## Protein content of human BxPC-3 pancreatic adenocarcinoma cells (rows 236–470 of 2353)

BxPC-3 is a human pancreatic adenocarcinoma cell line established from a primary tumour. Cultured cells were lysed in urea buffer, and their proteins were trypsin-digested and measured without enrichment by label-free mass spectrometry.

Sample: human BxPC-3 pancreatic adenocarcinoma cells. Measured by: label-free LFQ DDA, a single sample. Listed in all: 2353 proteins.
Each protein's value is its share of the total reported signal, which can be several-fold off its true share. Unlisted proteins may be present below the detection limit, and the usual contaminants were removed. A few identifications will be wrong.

gene	protein_name	abundance (%)
RANBP1	Ran-specific GTPase-activating protein	0.069
RPS9	Small ribosomal subunit protein uS4	0.069
SEPTIN9	Septin-9	0.069
TXNDC5	Thioredoxin domain-containing protein 5	0.069
PEBP1	Phosphatidylethanolamine-binding protein 1	0.069
PRDX2	Peroxiredoxin-2	0.069
DSTN	Destrin	0.068
PRKCSH	Glucosidase 2 subunit beta	0.068
NASP	Nuclear autoantigenic sperm protein	0.068
TRIM28	Transcription intermediary factor 1-beta	0.067
PRDX3	Thioredoxin-dependent peroxide reductase, mitochondrial	0.067
CAPZB	F-actin-capping protein subunit beta	0.066
PSMC2	26S proteasome regulatory subunit 7	0.066
PGD	6-phosphogluconate dehydrogenase, decarboxylating	0.066
GSTO1	Glutathione S-transferase omega-1	0.066
HYOU1	Hypoxia up-regulated protein 1	0.065
RUVBL1	RuvB-like 1	0.065
TALDO1	Transaldolase	0.064
FUS	RNA-binding protein FUS	0.064
EIF6	Eukaryotic translation initiation factor 6	0.064
FKBP1A	Peptidyl-prolyl cis-trans isomerase FKBP1A	0.064
RPL7A	Large ribosomal subunit protein eL8	0.064
RAC1/RAC3	Ras-related C3 botulinum toxin substrate 1	0.064
EIF2S1	Eukaryotic translation initiation factor 2 subunit 1	0.064
KHSRP	Far upstream element-binding protein 2	0.064
VDAC2	Non-selective voltage-gated ion channel VDAC2	0.063
NUMA1	Nuclear mitotic apparatus protein 1	0.063
ACTA1/ACTC1/ACTG2/…	Actin, alpha skeletal muscle	0.063
CAPN1	Calpain-1 catalytic subunit	0.063
GLO1	Lactoylglutathione lyase	0.062
RPL15	Large ribosomal subunit protein eL15	0.062
GART	Trifunctional purine biosynthetic protein adenosine-3	0.062
JUP	Junction plakoglobin	0.062
HMGB2	High mobility group protein B2	0.062
RPS14	Small ribosomal subunit protein uS11	0.062
HNRNPR	Heterogeneous nuclear ribonucleoprotein R	0.062
RPS19	Small ribosomal subunit protein eS19	0.062
PPP1CA	Serine/threonine-protein phosphatase PP1-alpha catalytic subunit	0.061
ACTR3	Actin-related protein 3	0.061
ITGA2	Integrin alpha-2	0.061
CNN2	Calponin-2	0.061
PPP2R1A	Serine/threonine-protein phosphatase 2A 65 kDa regulatory subunit A alpha isoform	0.061
S100A6	Protein S100-A6	0.06
RNH1	Ribonuclease inhibitor	0.06
CTSD	Cathepsin D	0.06
CDC20	Cell division cycle protein 20 homolog	0.06
HMGA1	High mobility group protein HMG-I/HMG-Y	0.059
NAMPT	Nicotinamide phosphoribosyltransferase	0.059
RPS7	Small ribosomal subunit protein eS7	0.059
ANP32A	Acidic leucine-rich nuclear phosphoprotein 32 family member A	0.059
ARF1/ARF3	ADP-ribosylation factor 1	0.059
HINT1	Adenosine 5'-monophosphoramidase HINT1	0.059
RPL23A	Large ribosomal subunit protein uL23	0.058
CHORDC1	Cysteine and histidine-rich domain-containing protein 1	0.058
CD44	CD44 antigen	0.058
FUBP1	Far upstream element-binding protein 1	0.057
LIMA1	LIM domain and actin-binding protein 1	0.057
SSB	Lupus La protein	0.057
GLUD1/GLUD2	Glutamate dehydrogenase 1, mitochondrial	0.056
GMPS	GMP synthase [glutamine-hydrolyzing]	0.056
OLA1	Obg-like ATPase 1	0.056
TUBB2B	Tubulin beta-2B chain	0.056
EIF3A	Eukaryotic translation initiation factor 3 subunit A	0.055
RPS11	Small ribosomal subunit protein uS17	0.055
RPL13	Large ribosomal subunit protein eL13	0.055
RPL32	Large ribosomal subunit protein eL32	0.055
GOT2	Aspartate aminotransferase, mitochondrial	0.055
PRDX5	Peroxiredoxin-5, mitochondrial	0.054
ANXA5	Annexin A5	0.054
RPS13	Small ribosomal subunit protein uS15	0.054
PHB2	Prohibitin-2	0.054
RAB7A	Ras-related protein Rab-7a	0.054
ERO1A	ERO1-like protein alpha	0.054
DDB1	DNA damage-binding protein 1	0.053
HNRNPUL2	Heterogeneous nuclear ribonucleoprotein U-like protein 2	0.053
CAPZA1	F-actin-capping protein subunit alpha-1	0.053
ACTR2	Actin-related protein 2	0.053
KTN1	Kinectin	0.053
TPT1	Translationally-controlled tumor protein	0.052
CS	Citrate synthase, mitochondrial	0.052
HPRT1	Hypoxanthine-guanine phosphoribosyltransferase	0.052
TES	Testin	0.052
DSG2	Desmoglein-2	0.051
DARS1	Aspartate--tRNA ligase, cytoplasmic	0.051
YWHAG	14-3-3 protein gamma	0.051
ACAD9	Complex I assembly factor ACAD9, mitochondrial	0.051
CAPNS1	Calpain small subunit 1	0.051
EIF4H	Eukaryotic translation initiation factor 4H	0.051
PLIN3	Perilipin-3	0.05
SHMT2	Serine hydroxymethyltransferase, mitochondrial	0.05
PSMC1	26S proteasome regulatory subunit 4	0.05
PSMC6	26S proteasome regulatory subunit 10B	0.05
PSMA1	Proteasome subunit alpha type-1	0.05
ST13/ST13P4/ST13P5	Hsc70-interacting protein	0.05
PDCD6IP	Programmed cell death 6-interacting protein	0.05
RPL10	Large ribosomal subunit protein uL16	0.05
HADHA	Trifunctional enzyme subunit alpha, mitochondrial	0.05
SH3BGRL3	SH3 domain-binding glutamic acid-rich-like protein 3	0.049
RPS15A	Small ribosomal subunit protein uS8	0.049
YWHAQ	14-3-3 protein theta	0.049
SNRPD2	Small nuclear ribonucleoprotein Sm D2	0.049
TRIP6	Thyroid receptor-interacting protein 6	0.049
ZYX	Zyxin	0.048
EIF3B	Eukaryotic translation initiation factor 3 subunit B	0.048
PRPF19	Pre-mRNA-processing factor 19	0.048
ANXA11	Annexin A11	0.048
RPL27A	Large ribosomal subunit protein uL15	0.048
SQOR	Sulfide:quinone oxidoreductase, mitochondrial	0.048
STMN1	Stathmin	0.048
PRMT1	Protein arginine N-methyltransferase 1	0.048
BSG	Basigin	0.048
MAP2K1	Dual specificity mitogen-activated protein kinase kinase 1	0.048
XPO1	Exportin-1	0.048
CAV1	Caveolin-1	0.047
RAD23B	UV excision repair protein RAD23 homolog B	0.047
ANXA8L1	Annexin A8-like protein 1	0.047
HNRNPAB	Heterogeneous nuclear ribonucleoprotein A/B	0.046
RUVBL2	RuvB-like 2	0.046
RPL22	Large ribosomal subunit protein eL22	0.046
HNRNPA0	Heterogeneous nuclear ribonucleoprotein A0	0.046
TUBA1C	Tubulin alpha-1C chain	0.046
S100A10	Protein S100-A10	0.046
ARHGDIB	Rho GDP-dissociation inhibitor 2	0.045
RPL17	Large ribosomal subunit protein uL22	0.045
MAPRE1	Microtubule-associated protein RP/EB family member 1	0.045
RPS25	Small ribosomal subunit protein eS25	0.045
PSMA6	Proteasome subunit alpha type-6	0.045
COTL1	Coactosin-like protein	0.045
SRSF1	Serine/arginine-rich splicing factor 1	0.045
ERH	Enhancer of rudimentary homolog	0.044
RPS21	Small ribosomal subunit protein eS21	0.044
IARS1	Isoleucine--tRNA ligase, cytoplasmic	0.044
ARPC2	Actin-related protein 2/3 complex subunit 2	0.044
RPL9	Large ribosomal subunit protein uL6	0.043
RPS27	Small ribosomal subunit protein eS27	0.043
EIF2S2	Eukaryotic translation initiation factor 2 subunit 2	0.043
DDX3X/DDX3Y	ATP-dependent RNA helicase DDX3X	0.043
ACLY	ATP-citrate synthase	0.043
PSME1	Proteasome activator complex subunit 1	0.043
TJP1	Tight junction protein 1	0.042
DDX1	ATP-dependent RNA helicase DDX1	0.042
BASP1	Brain acid soluble protein 1	0.042
OTUB1	Ubiquitin thioesterase OTUB1	0.042
ILF2	Interleukin enhancer-binding factor 2	0.042
CALU	Calumenin	0.042
RPS28	Small ribosomal subunit protein eS28	0.042
F3	Tissue factor	0.042
RPL38	Large ribosomal subunit protein eL38	0.041
DDX17	Probable ATP-dependent RNA helicase DDX17	0.041
WARS1	Tryptophan--tRNA ligase, cytoplasmic	0.041
HDGF	Hepatoma-derived growth factor	0.041
BCAP31	B-cell receptor-associated protein 31	0.041
ATP2A2	Sarcoplasmic/endoplasmic reticulum calcium ATPase 2	0.041
GSN	Gelsolin	0.041
RRBP1	Ribosome-binding protein 1	0.041
EIF3C/EIF3CL	Eukaryotic translation initiation factor 3 subunit C	0.041
POP1	Ribonucleases P/MRP protein subunit POP1	0.041
PPL	Periplakin	0.041
KIF5B	Kinesin-1 heavy chain	0.041
RPL31	Large ribosomal subunit protein eL31	0.041
CBX3	Chromobox protein homolog 3	0.041
KARS1	Lysine--tRNA ligase	0.041
PSMD11	26S proteasome non-ATPase regulatory subunit 11	0.04
DLD	Dihydrolipoyl dehydrogenase, mitochondrial	0.04
MYO1B	Unconventional myosin-Ib	0.04
SQSTM1	Sequestosome-1	0.04
PDIA6	Protein disulfide-isomerase A6	0.04
PSMA7	Proteasome subunit alpha type-7	0.04
YWHAH	14-3-3 protein eta	0.04
MAP4	Microtubule-associated protein 4	0.04
SEPTIN2	Septin-2	0.04
ITGA6	Integrin alpha-6	0.039
CNBP	CCHC-type zinc finger nucleic acid binding protein	0.039
NT5E	5'-nucleotidase	0.039
SERPINB1	Leukocyte elastase inhibitor	0.039
CTNNB1	Catenin beta-1	0.039
ATP5PO	ATP synthase peripheral stalk subunit OSCP, mitochondrial	0.039
RPL11	Large ribosomal subunit protein uL5	0.039
MARCKS	Myristoylated alanine-rich C-kinase substrate	0.039
NAP1L1	Nucleosome assembly protein 1-like 1	0.038
SF3B3	Splicing factor 3B subunit 3	0.038
RAB6A	Ras-related protein Rab-6A	0.038
SORD	Sorbitol dehydrogenase	0.038
SF3B2	Splicing factor 3B subunit 2	0.038
IPO5	Importin-5	0.038
SF3B1	Splicing factor 3B subunit 1	0.038
RPL30	Large ribosomal subunit protein eL30	0.038
TBCA	Tubulin-specific chaperone A	0.038
NACA	Nascent polypeptide-associated complex subunit alpha, muscle-specific form	0.038
PRPS1	Ribose-phosphate pyrophosphokinase 1	0.038
HSP90AB2P	Putative heat shock protein HSP 90-beta 2	0.038
TOMM34	Mitochondrial import receptor subunit TOM34	0.037
SDHA	Succinate dehydrogenase [ubiquinone] flavoprotein subunit, mitochondrial	0.037
SRSF3	Serine/arginine-rich splicing factor 3	0.037
CACYBP	Calcyclin-binding protein	0.037
SNRPB/SNRPN	Small nuclear ribonucleoprotein-associated proteins B and B'	0.037
EIF5	Eukaryotic translation initiation factor 5	0.037
STRAP	Serine-threonine kinase receptor-associated protein	0.037
TPD52L2	Tumor protein D54	0.037
RPN2	Dolichyl-diphosphooligosaccharide--protein glycosyltransferase subunit 2	0.037
H3C15/H3-4/H3-3A/…	Histone H3.2	0.037
NSUN2	RNA cytosine C(5)-methyltransferase NSUN2	0.037
CAPN2	Calpain-2 catalytic subunit	0.037
COPA	Coatomer subunit alpha	0.037
COX4I1	Cytochrome c oxidase subunit 4 isoform 1, mitochondrial	0.036
RPS5	Small ribosomal subunit protein uS7	0.036
PNP	Purine nucleoside phosphorylase	0.036
NPEPPS	Puromycin-sensitive aminopeptidase	0.036
PSMD1	26S proteasome non-ATPase regulatory subunit 1	0.036
APEX1	DNA repair nuclease/redox regulator APEX1	0.036
IDH1	Isocitrate dehydrogenase [NADP] cytoplasmic	0.035
EFTUD2	116 kDa U5 small nuclear ribonucleoprotein component	0.035
LRRC59	Leucine-rich repeat-containing protein 59	0.035
RARS1	Arginine--tRNA ligase, cytoplasmic	0.035
SEPTIN7	Septin-7	0.035
PRPF8	Pre-mRNA-processing-splicing factor 8	0.035
QARS1	Glutamine--tRNA ligase	0.035
SUPT16H	FACT complex subunit SPT16	0.035
PSMC3	26S proteasome regulatory subunit 6A	0.035
RBBP7	Histone-binding protein RBBP7	0.035
PSMC5	26S proteasome regulatory subunit 8	0.035
RTN4	Reticulon-4	0.035
AARS1	Alanine--tRNA ligase, cytoplasmic	0.034
U2AF2	Splicing factor U2AF 65 kDa subunit	0.034
LAD1	Ladinin-1	0.034
RTCB	RNA-splicing ligase RtcB homolog	0.034
NIBAN2	Protein Niban 2	0.034
EIF2A	Eukaryotic translation initiation factor 2A	0.034
EMD	Emerin	0.034
JPT1	Jupiter microtubule associated homolog 1	0.034
FERMT3	Fermitin family homolog 3	0.034
ERP44	Endoplasmic reticulum resident protein 44	0.034
SNRNP70	U1 small nuclear ribonucleoprotein 70 kDa	0.034
MYL1/MYL3	Myosin light chain 1/3, skeletal muscle isoform	0.034
CDC42	Cell division control protein 42 homolog	0.034